## Cationic polar metabolites in liver of sham-operated female BALB/c mice

Livers from sham-operated wild-type female BALB/c mice, the controls in a study of 4T1 breast tumour effects on the liver, were extracted for water-soluble metabolites. Amino acids, nucleosides, bases and methyl-donor metabolites were measured by pentafluorophenylpropyl reversed-phase liquid chromatography with high-resolution tandem mass spectrometry in positive mode.

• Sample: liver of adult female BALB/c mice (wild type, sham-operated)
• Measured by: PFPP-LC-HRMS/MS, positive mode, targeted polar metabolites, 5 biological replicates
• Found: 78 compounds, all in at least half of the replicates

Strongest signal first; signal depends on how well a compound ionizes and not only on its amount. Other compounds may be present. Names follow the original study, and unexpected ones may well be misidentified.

• Glutathione
• Glutamine
• Nicotinamide
• Phosphocholine
• Glutamic acid
• Choline
• Carnitine
• CAR 2:0
• Glycerophosphocholine
• Histidine
• Creatine
• Alanine
• Leucine
• Phenylalanine
• Hypoxanthine
• Lysine
• Valine
• Aspartic acid
• Adenosine
• Inosine
• Tyrosine
• Tryptophan
• Proline
• Glycine
• Homoserine
• Glutathione disulfide
• Dimethylglycine
• Phosphoethanolamine
• Succinic acid
• Xanthine
• Creatinine
• Hypotaurine
• Adenine
• NAD+
• Asparagine
• 1-Methylhistidine
• Uracil
• beta-Alanine
• Methionine
• S-Adenosylhomocysteine
• Citrulline
• Hydroxyproline
• 1-Methylnicotinamide
• GABA
• beta-Glucose
• Arginine
• gamma-Glutamylcysteine
• Xanthosine
• Uridine
• S-Adenosylmethionine
• gamma-Glutamyl lactone
• Trimethyllysine
• N-Methyl-4-pyridone-3-carboxamide
• Guanosine
• Cystathionine
• Argininosuccinic acid
• Cytosine
• Homocitrulline
• N-Methyl-2-pyridone-5-carboxamide
• Histamine
• Saccharopine
• Gly-Gly
• N-Acetyllysine
• Cysteine
• Glyceraldehyde
• Carnosine
• Pyridoxal
• Cytidine
• Nicotinamide riboside
• Guanine
• 5-Hydroxylysine
• Anserine
• Kynurenine
• NMN
• Pyridoxamine
• N-Acetylornithine
• N-Formylkynurenine
• Deoxycytidine

Glutathione and glutamine head the list, followed by nicotinamide, choline-containing compounds and carnitines, as expected for liver. 1-Methylnicotinamide, the NNMT product, and its oxidised pyridone derivatives are detected at low levels.